# Staphylococcus aureus SAUSA300_0512 (PIN domain protein)

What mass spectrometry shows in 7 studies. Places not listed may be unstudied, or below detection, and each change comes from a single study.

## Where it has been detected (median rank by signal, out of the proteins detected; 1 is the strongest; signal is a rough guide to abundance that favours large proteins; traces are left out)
- cultured cells  rank 820 of 1400 (7 studies, 530 to 900)

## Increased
- growth on bovine serum vs growth on BHI, in Staphylococcus aureus JE2 (MRSA) cultures grown on agar: 2.8-fold (n=5)
- growth in milk vs growth on BHI, in Staphylococcus aureus JE2 (MRSA) cultures grown on agar: 2.6-fold (n=5)

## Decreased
- 6 µM L15 (5 h) vs DMSO, in Staphylococcus aureus USA300 Lac (JE2) cells: 1.6-fold (n=4)